lat (L-lysine-epsilon aminotransferase) in Mycobacterium tuberculosis

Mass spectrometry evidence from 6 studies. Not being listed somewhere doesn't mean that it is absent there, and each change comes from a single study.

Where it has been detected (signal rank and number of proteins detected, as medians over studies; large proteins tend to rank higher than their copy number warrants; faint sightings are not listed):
- cultured cells; rank 1200 of 2500 (4 studies, 790 to 1600)

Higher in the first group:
- Mycobacterium tuberculosis H37Rv cultured in Middlebrook 7H9 broth | DETA/NO (20 h) vs untreated | 3.4-fold (n=3)
- cell lysate of Mycobacterium tuberculosis clinical isolate S169 cultures | acid stress pH 4.5 vs pH 6.5 | 1.5-fold (n=3)
- culture supernatant of Mycobacterium tuberculosis | streptomycin and telaprevir vs streptomycin alone | 2-fold (n=3)